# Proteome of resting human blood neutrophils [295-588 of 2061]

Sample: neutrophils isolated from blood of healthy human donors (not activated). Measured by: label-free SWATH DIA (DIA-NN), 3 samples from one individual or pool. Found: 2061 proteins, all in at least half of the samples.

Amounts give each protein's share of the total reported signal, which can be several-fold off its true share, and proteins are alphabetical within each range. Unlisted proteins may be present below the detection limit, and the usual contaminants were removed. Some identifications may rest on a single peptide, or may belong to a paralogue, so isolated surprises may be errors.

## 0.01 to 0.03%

| gene | description |
| --- | --- |
| ACLY | ATP-citrate synthase |
| ADAM10 | Disintegrin and metalloproteinase domain-containing protein 10 |
| ADH5 | Alcohol dehydrogenase class-3 |
| ADSS2 | Adenylosuccinate synthetase isozyme 2 |
| AK2 | Adenylate kinase 2, mitochondrial |
| AKR7A2 | Aflatoxin B1 aldehyde reductase member 2 |
| ALDH3B1 | Aldehyde dehydrogenase family 3 member B1 |
| ANPEP | Aminopeptidase N |
| APOBR | Apolipoprotein B receptor |
| APRT | Adenine phosphoribosyltransferase |
| ARF1 | ADP-ribosylation factor 1 |
| ARF6 | ADP-ribosylation factor 6 |
| ARHGAP1 | Rho GTPase-activating protein 1 |
| ARHGEF1 | Rho guanine nucleotide exchange factor 1 |
| ASB6 | Ankyrin repeat and SOCS box protein 6 |
| ATP2A3 | Sarcoplasmic/endoplasmic reticulum calcium ATPase 3 |
| ATP5F1A | ATP synthase F(1) complex subunit alpha, mitochondrial |
| BANF1 | Barrier-to-autointegration factor |
| BCAP31 | B-cell receptor-associated protein 31 |
| BCL2L11 | Bcl-2-like protein 11 |
| BIN2 | Bridging integrator 2 |
| CA4 | Carbonic anhydrase 4 |
| CAPNS1 | Calpain small subunit 1 |
| CD177 | CD177 antigen |
| CD59 | CD59 glycoprotein |
| CDC37 | Hsp90 co-chaperone Cdc37 |
| CDK1/CDK2/CDK9/… | Cyclin-dependent kinase 1 |
| CFP | Properdin |
| CLTC | Clathrin heavy chain 1 |
| CNN2 | Calponin-2 |
| COPA | Coatomer subunit alpha |
| CORO1C | Coronin-1C |
| COX4I1 | Cytochrome c oxidase subunit 4 isoform 1, mitochondrial |
| CPPED1 | Serine/threonine-protein phosphatase CPPED1 |
| CR1 | Complement receptor type 1 |
| CREG1 | Protein CREG1 |
| CTSC | Dipeptidyl peptidase 1 |
| CTSD | Cathepsin D |
| CTSZ | Cathepsin Z |
| CYB5R3 | NADH-cytochrome b5 reductase 3 |
| CYP4F3 | Cytochrome P450 4F3 |
| CYRIB | CYFIP-related Rac1 interactor B |
| DBI | Acyl-CoA-binding protein |
| DDX17 | Probable ATP-dependent RNA helicase DDX17 |
| DDX39A/DDX39B | ATP-dependent RNA helicase DDX39A |
| DDX5/DDX17 | Probable ATP-dependent RNA helicase DDX5 |
| DNM2/DNM3 | Dynamin-2 |
| DOCK2 | Dedicator of cytokinesis protein 2 |
| DYSF | Dysferlin |
| EEF1D | Elongation factor 1-delta |
| EEF1G | Elongation factor 1-gamma |
| EFHD2 | EF-hand domain-containing protein D2 |
| EHD1 | EH domain-containing protein 1 |
| EIF6 | Eukaryotic translation initiation factor 6 |
| ELMO1/ELMO2 | Engulfment and cell motility protein 1 |
| EML6 | Echinoderm microtubule-associated protein-like 6 |
| ESD | S-formylglutathione hydrolase |
| ETHE1 | Persulfide dioxygenase ETHE1, mitochondrial |
| FAH | Fumarylacetoacetase |
| FBP1 | Fructose-1,6-bisphosphatase 1 |
| FCN1 | Ficolin-1 |
| FERMT3 | Fermitin family homolog 3 |
| FGR | Tyrosine-protein kinase Fgr |
| FLOT1 | Flotillin-1 |
| FLOT2 | Flotillin-2 |
| FMNL1 | Formin-like protein 1 |
| FYN/YES1/LYN/… | Tyrosine-protein kinase Fyn |
| GANAB | Neutral alpha-glucosidase AB |
| GLOD4 | Glyoxalase domain-containing protein 4 |
| GMFG | Glia maturation factor gamma |
| GNAI2 | Guanine nucleotide-binding protein G(i) subunit alpha-2 |
| GNPDA1 | Glucosamine-6-phosphate deaminase 1 |
| GNS | N-acetylglucosamine-6-sulfatase |
| GRB2 | Growth factor receptor-bound protein 2 |
| GSS | Glutathione synthetase |
| GUSB | Beta-glucuronidase |
| GYS1 | Glycogen [starch] synthase, muscle |
| H1-0 | Histone H1.0 |
| H1-2 | Histone H1.2 |
| H2AC4/H2AZ1/H2AC20/… | Histone H2A type 1-B/E |
| HBA1 | Hemoglobin subunit alpha |
| HEBP2 | Heme-binding protein 2 |
| HMGN1 | Non-histone chromosomal protein HMG-14 |
| HNRNPU | Heterogeneous nuclear ribonucleoprotein U |
| HP1BP3 | Heterochromatin protein 1-binding protein 3 |
| HSP90AA1/HSP90AB1 | Heat shock protein HSP 90-alpha |
| HSP90AB1 | Heat shock protein HSP 90-beta |
| HSPE1 | 10 kDa heat shock protein, mitochondrial |
| IDH2 | Isocitrate dehydrogenase [NADP], mitochondrial |
| IGHG2/IGHG3/IGHG4 | Immunoglobulin heavy constant gamma 2 |
| IGKC | Immunoglobulin kappa constant |
| IMPA1 | Inositol monophosphatase 1 |
| IMPDH1 | Inosine-5'-monophosphate dehydrogenase 1 |
| INPP5D | Phosphatidylinositol 3,4,5-trisphosphate 5-phosphatase 1 |
| KCNAB2 | Voltage-gated potassium channel subunit beta-2 |
| KPNB1 | Importin subunit beta-1 |
| LILRA3 | Leukocyte immunoglobulin-like receptor subfamily A member 3 |
| LMAN2 | Vesicular integral-membrane protein VIP36 |
| LRG1 | Leucine-rich alpha-2-glycoprotein |
| LSM3 | U6 snRNA-associated Sm-like protein LSm3 |
| MAPK14 | Mitogen-activated protein kinase 14 |
| MAPRE1 | Microtubule-associated protein RP/EB family member 1 |
| MSRA | Mitochondrial peptide methionine sulfoxide reductase |
| MVP | Major vault protein |
| NANS | N-acetylneuraminate-9-phosphate synthase |
| NCF1C/NCF1 | Putative neutrophil cytosol factor 1C |
| NEDD8 | Ubiquitin-like protein NEDD8 |
| NME2 | Nucleoside diphosphate kinase B |
| NQO2 | Ribosyldihydronicotinamide dehydrogenase [quinone] |
| NRAS/KRAS | GTPase NRas |
| NUTF2 | Nuclear transport factor 2 |
| PDIA6 | Protein disulfide-isomerase A6 |
| PDLIM7 | PDZ and LIM domain protein 7 |
| PGM1 | Phosphoglucomutase-1 |
| PLEK | Pleckstrin |
| PLEKHO2 | Pleckstrin homology domain-containing family O member 2 |
| PPP1CA | Serine/threonine-protein phosphatase PP1-alpha catalytic subunit |
| PPP1CB | Serine/threonine-protein phosphatase PP1-beta catalytic subunit |
| PPP1CC/PPP1CA/PPP1CB | Serine/threonine-protein phosphatase PP1-gamma catalytic subunit |
| PPP2R1A | Serine/threonine-protein phosphatase 2A 65 kDa regulatory subunit A alpha isoform |
| PPP3CA | Protein phosphatase 3 catalytic subunit alpha |
| PPP3CB/PPP3CA | Serine/threonine-protein phosphatase 2B catalytic subunit beta isoform |
| PRAM1 | PML-RARA-regulated adapter molecule 1 |
| PRDX3 | Thioredoxin-dependent peroxide reductase, mitochondrial |
| PRKACA/PRKACB | cAMP-dependent protein kinase catalytic subunit alpha |
| PRSS57 | Serine protease 57 |
| PSMA1 | Proteasome subunit alpha type-1 |
| PSMA2 | Proteasome subunit alpha type-2 |
| PSMA3 | Proteasome subunit alpha type-3 |
| PSMB4 | Proteasome subunit beta type-4 |
| PSMB6 | Proteasome subunit beta type-6 |
| PSMB8 | Proteasome subunit beta type-8 |
| PSMD11 | 26S proteasome non-ATPase regulatory subunit 11 |
| PSME1 | Proteasome activator complex subunit 1 |
| PTMA | Prothymosin alpha |
| PTPN6 | Tyrosine-protein phosphatase non-receptor type 6 |
| PTTG1IP | Pituitary tumor-transforming gene 1 protein-interacting protein |
| RAB18 | Ras-related protein Rab-18 |
| RAB1B | Ras-related protein Rab-1B |
| RAB21 | Ras-related protein Rab-21 |
| RAB27A | Ras-related protein Rab-27A |
| RAB8A/RAB8B | Ras-related protein Rab-8A |
| RAC3/RAC1 | Ras-related C3 botulinum toxin substrate 3 |
| RAP1A | Ras-related protein Rap-1A |
| RAP2B/RAP2C | Ras-related protein Rap-2b |
| RBBP4/RBBP7 | Histone-binding protein RBBP4 |
| RCSD1 | CapZ-interacting protein |
| REEP5 | Receptor expression-enhancing protein 5 |
| RNH1 | Ribonuclease inhibitor |
| RNPEP | Aminopeptidase B |
| RP2 | Protein XRP2 |
| RPLP2 | Large ribosomal subunit protein P2 |
| RPN1 | Dolichyl-diphosphooligosaccharide--protein glycosyltransferase subunit 1 |
| RPS9 | Small ribosomal subunit protein uS4 |
| SEPTIN5 | Septin-5 |
| SEPTIN6/SEPTIN8/SEPTIN11 | Septin-6 |
| SFXN1 | Sideroflexin-1 |
| SIGLEC5 | Sialic acid-binding Ig-like lectin 5 |
| SIRPB1/SIRPA | Signal-regulatory protein beta-1 |
| SKAP2 | Src kinase-associated phosphoprotein 2 |
| SLC44A2 | Choline transporter-like protein 2 |
| SNRPB/SNRPN | Small nuclear ribonucleoprotein-associated proteins B and B' |
| SNRPD2 | Small nuclear ribonucleoprotein Sm D2 |
| SNRPE | Small nuclear ribonucleoprotein E |
| SPTAN1 | Spectrin alpha chain, non-erythrocytic 1 |
| SPTBN1 | Spectrin beta chain, non-erythrocytic 1 |
| SRI | Sorcin |
| SRP14 | Signal recognition particle 14 kDa protein |
| STIP1 | Stress-induced-phosphoprotein 1 |
| STMN2 | Stathmin-2 |
| SUB1 | Activated RNA polymerase II transcriptional coactivator p15 |
| SULT1A1 | Sulfotransferase 1A1 |
| SYNCRIP | Heterogeneous nuclear ribonucleoprotein Q |
| SYNE2 | Nesprin-2 |
| TBCA | Tubulin-specific chaperone A |
| TBCE | Tubulin-specific chaperone E |
| TKTL2 | Transketolase-like protein 2 |
| TMEM30A | Cell cycle control protein 50A |
| TMPO | Lamina-associated polypeptide 2, isoform alpha |
| TOLLIP | Toll-interacting protein |
| TOR1AIP1 | Torsin-1A-interacting protein 1 |
| TRAPPC9 | Trafficking protein particle complex subunit 9 |
| TUBA1C | Tubulin alpha-1C chain |
| TUBA4A/TUBA1C/TUBA8 | Tubulin alpha-4A chain |
| TUBB/TUBB4B | Tubulin beta chain |
| TXNDC17 | Thioredoxin domain-containing protein 17 |
| TXNRD1 | Thioredoxin reductase 1, cytoplasmic |
| U2AF2 | Splicing factor U2AF 65 kDa subunit |
| UBA1 | Ubiquitin-like modifier-activating enzyme 1 |
| UBE2V2 | Ubiquitin-conjugating enzyme E2 variant 2 |
| UGGT2/UGGT1 | UDP-glucose:glycoprotein glucosyltransferase 2 |
| VAMP8 | Vesicle-associated membrane protein 8 |
| VAPA | Vesicle-associated membrane protein-associated protein A |
| VPS4B | Vacuolar protein sorting-associated protein 4B |
| WBP2 | WW domain-binding protein 2 |
| XRCC6 | X-ray repair cross-complementing protein 6 |

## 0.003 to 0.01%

| gene name | protein name |
| --- | --- |
| ACADM | Medium-chain specific acyl-CoA dehydrogenase, mitochondrial |
| ACTR1B/ACTR1A | Beta-centractin |
| AGA | N(4)-(beta-N-acetylglucosaminyl)-L-asparaginase |
| AGL | Glycogen debranching enzyme |
| AIMP2 | Aminoacyl tRNA synthase complex-interacting multifunctional protein 2 |
| AKR1A1 | Aldo-keto reductase family 1 member A1 |
| ALDH2 | Aldehyde dehydrogenase, mitochondrial |
| ARHGAP25 | Rho GTPase-activating protein 25 |
| ATP6V1E1 | V-type proton ATPase subunit E 1 |
| BAX | Apoptosis regulator BAX |
| C11orf54 | Ester hydrolase C11orf54 |
| CACYBP | Calcyclin-binding protein |
| CASP3 | Caspase-3 |
| CD55 | Complement decay-accelerating factor |
| COPB2 | Coatomer subunit beta' |
| COX5B | Cytochrome c oxidase subunit 5B, mitochondrial |
| COX7C | Cytochrome c oxidase subunit 7C, mitochondrial |
| CPNE1 | Copine-1 |
| CTBS | Di-N-acetylchitobiase |
| CYFIP2 | Cytoplasmic FMR1-interacting protein 2 |
| DARS1 | Aspartate--tRNA ligase, cytoplasmic |
| DPYSL2 | Dihydropyrimidinase-related protein 2 |
| EEF1A2 | Elongation factor 1-alpha 2 |
| EIF4A1/EIF4A2 | Eukaryotic initiation factor 4A-I |
| EMC1 | ER membrane protein complex subunit 1 |
| ERLIN1/ERLIN2 | Erlin-1 |
| FAM107B | Protein FAM107B |
| FYB1 | FYN-binding protein 1 |
| GM2A | Ganglioside GM2 activator |
| H1-10 | Histone H1.10 |
| HCLS1 | Hematopoietic lineage cell-specific protein |
| HDHD2 | Haloacid dehalogenase-like hydrolase domain-containing protein 2 |
| HEXA | Beta-hexosaminidase subunit alpha |
| HINT1 | Adenosine 5'-monophosphoramidase HINT1 |
| HLA-A | HLA class I histocompatibility antigen, A alpha chain |
| HNRNPA3 | Heterogeneous nuclear ribonucleoprotein A3 |
| HNRNPL | Heterogeneous nuclear ribonucleoprotein L |
| HNRNPUL2 | Heterogeneous nuclear ribonucleoprotein U-like protein 2 |
| HSPD1 | 60 kDa heat shock protein, mitochondrial |
| IGLL5 | Immunoglobulin lambda-like polypeptide 5 |
| IL16 | Pro-interleukin-16 |
| KCTD12 | BTB/POZ domain-containing protein KCTD12 |
| KHDRBS1 | KH domain-containing, RNA-binding, signal transduction-associated protein 1 |
| LAMTOR1 | Ragulator complex protein LAMTOR1 |
| LSM2 | U6 snRNA-associated Sm-like protein LSm2 |
| LSM4 | U6 snRNA-associated Sm-like protein LSm4 |
| LSM6 | U6 snRNA-associated Sm-like protein LSm6 |
| LSM8 | U6 snRNA-associated Sm-like protein LSm8 |
| LYPLA1 | Acyl-protein thioesterase 1 |
| MAPK1 | Mitogen-activated protein kinase 1 |
| MBOAT7 | Membrane-bound acylglycerophosphatidylinositol O-acyltransferase MBOAT7 |
| ME2 | NAD-dependent malic enzyme, mitochondrial |
| MIA3 | Transport and Golgi organization protein 1 homolog |
| MYDGF | Myeloid-derived growth factor |
| NCF1 | Neutrophil cytosol factor 1 |
| NHERF1 | Na(+)/H(+) exchange regulatory cofactor NHE-RF1 |
| NPTN | Neuroplastin |
| NSF | Vesicle-fusing ATPase |
| NUDT3 | Diphosphoinositol polyphosphate phosphohydrolase 1 |
| NUDT5 | ADP-sugar pyrophosphatase |
| ORM2 | Alpha-1-acid glycoprotein 2 |
| PAFAH1B2 | Platelet-activating factor acetylhydrolase IB subunit alpha2 |
| PAK2 | Serine/threonine-protein kinase PAK 2 |
| PALLD | Palladin |
| PCDHGA9/PCDHGA8 | Protocadherin gamma-A9 |
| PLSCR1 | Phospholipid scramblase 1 |
| PPA1 | Inorganic pyrophosphatase |
| PRKCB | Protein kinase C beta type |
| PRKCSH | Glucosidase 2 subunit beta |
| PSMC3 | 26S proteasome regulatory subunit 6A |
| PTGES3 | Prostaglandin E synthase 3 |
| PXN | Paxillin |
| RAB27B/RAB27A | Ras-related protein Rab-27B |
| RAB2A | Ras-related protein Rab-2A |
| RAB32 | Ras-related protein Rab-32 |
| RANBP1 | Ran-specific GTPase-activating protein |
| RPE | Ribulose-phosphate 3-epimerase |
| RPS18 | Small ribosomal subunit protein uS13 |
| SAR1A/SAR1B | Small COPII coat GTPase SAR1A |
| SELPLG | P-selectin glycoprotein ligand 1 |
| SEPTIN7 | Septin-7 |
| SERPINB8 | Serpin B8 |
| SF1 | Splicing factor 1 |
| SIPA1 | Signal-induced proliferation-associated protein 1 |
| SIRPA | Tyrosine-protein phosphatase non-receptor type substrate 1 |
| SLC2A3/SLC2A14 | Solute carrier family 2, facilitated glucose transporter member 3 |
| SNRPD1 | Small nuclear ribonucleoprotein Sm D1 |
| SRSF11 | Serine/arginine-rich splicing factor 11 |
| STX7 | Syntaxin-7 |
| SYPL1 | Synaptophysin-like protein 1 |
| TMX1 | Thioredoxin-related transmembrane protein 1 |
| TSN | Translin |
| UNC13D | Protein unc-13 homolog D |
| WAS | Actin nucleation-promoting factor WAS |
| XRCC5 | X-ray repair cross-complementing protein 5 |
| YWHAE | 14-3-3 protein epsilon |
| YWHAG | 14-3-3 protein gamma |
| YWHAH | 14-3-3 protein eta |